# Large subunit GTPase 1 homolog (Ns3), Drosophila melanogaster

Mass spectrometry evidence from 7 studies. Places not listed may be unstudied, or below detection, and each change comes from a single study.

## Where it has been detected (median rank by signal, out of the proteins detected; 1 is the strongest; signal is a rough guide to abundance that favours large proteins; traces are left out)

- prepupa: rank 1100 of 6900 (1 study)
- larva: rank 1400 of 5000 (1 study)
- S2R+ cells: rank 2400 of 4200 (1 study)

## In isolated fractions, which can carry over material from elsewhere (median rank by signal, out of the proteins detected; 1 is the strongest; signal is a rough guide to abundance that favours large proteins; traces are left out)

- L2-4 cells, final pellet: rank 930 of 3300 (1 study)

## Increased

- P. entomophila infection (16 h) vs uninfected — dissected guts of adult female Drosophila melanogaster — 1.7× (n=5)
- RpS3 heterozygous mutant vs wild type — wing imaginal discs of third-instar larvae of Drosophila melanogaster — 1.7× (n=3)

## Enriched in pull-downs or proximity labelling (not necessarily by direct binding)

- Armi KA mutant IP vs control IP — immunoprecipitates from DTME-crosslinked ovaries of Drosophila melanogaster — 5× (n=3)
- UV crosslinked vs non-crosslinked — oligo-dT polyA+ RNA pull-downs from Drosophila S2 cells — 3× (n=3)
- formaldehyde crosslinked vs non-crosslinked — oligo-dT polyA+ RNA pull-downs from Drosophila S2 cells — 9.2× (n=3)